Neurospora crassa cym-1 – Presequence protease, mitochondrial

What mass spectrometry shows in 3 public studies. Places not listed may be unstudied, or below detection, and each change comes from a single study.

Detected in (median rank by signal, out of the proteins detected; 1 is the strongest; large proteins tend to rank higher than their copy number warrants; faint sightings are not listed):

conidia [#110 of 3600 (1 study)]
mycelium [#260 of 3600 (1 study)]
cultured cells [#290 of 3200 (2 studies, 180 to 410)]